NCALD – Neurocalcin delta, Sus scrofa

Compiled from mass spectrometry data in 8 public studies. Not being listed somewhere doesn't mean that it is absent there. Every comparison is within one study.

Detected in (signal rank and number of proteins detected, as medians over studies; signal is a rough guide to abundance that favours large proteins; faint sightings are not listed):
  endometrium  rank 640 of 5100 (1 study)
  cerebral cortex  rank 1300 of 4600 (1 study)
  peripheral blood mononuclear cells  rank 1200 of 2800 (1 study)
  proximal colon  rank 1300 of 3500 (1 study)
  caudate nucleus  rank 1600 of 5100 (1 study)
  lung  rank 1500 of 4600 (1 study)
  jejunum (Sus scrofa domesticus with Porcine epidemic diarrhea virus)  rank 870 of 1300 (1 study)
  jejunum  rank 890 of 1300 (1 study)
  lung  rank 2300 of 6100 (1 study)
  cecum  rank 2100 of 3500 (1 study)
  jejunum  rank 2000 of 3500 (1 study)
  longissimus dorsi muscle  rank 2600 of 5100 (1 study)
  duodenum  rank 2400 of 3500 (1 study)

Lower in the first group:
  longissimus dorsi muscle of large-body Lijiang pigs | 6 months vs 0 months old, large-body Lijiang pigs | 2.2× (n=3)
  longissimus dorsi muscle of small-body Lijiang pigs | 6 months vs 0 months old, small-body Lijiang pigs | 2.3× (n=3)